**tubb4a (Tubulin beta chain) in Xenopus tropicalis**

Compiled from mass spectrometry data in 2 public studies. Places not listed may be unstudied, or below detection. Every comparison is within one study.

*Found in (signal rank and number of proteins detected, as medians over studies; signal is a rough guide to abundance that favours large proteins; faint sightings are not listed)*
  toe tip [no. 270 of 2300 (1 study)]
  back skin [no. 350 of 2100 (1 study)]
  toe tip with claw [no. 650 of 2100 (1 study)]

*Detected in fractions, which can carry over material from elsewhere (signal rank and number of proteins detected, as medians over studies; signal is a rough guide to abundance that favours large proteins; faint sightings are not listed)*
  skin, stratum corneum [no. 20 of 1200 (1 study)]